fruA – Coenzyme F420-reducing hydrogenase subunit alpha, Methanococcus maripaludis [Q6LXG9]

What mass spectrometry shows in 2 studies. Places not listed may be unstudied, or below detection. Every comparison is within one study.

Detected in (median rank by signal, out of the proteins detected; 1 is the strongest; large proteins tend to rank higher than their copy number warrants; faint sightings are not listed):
- cultured cells (Methanococcus maripaludis with Desulfovibrio vulgaris)  no. 51 of 3000 (1 study)
- cultured cells  no. 44 of 900 (2 studies, 18 to 71)

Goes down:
- syntrophic coculture of Methanococcus maripaludis and Desulfovibrio vulgaris | HR2 coculture sample 1000 vs ancestral coculture | 1.8× (n=5)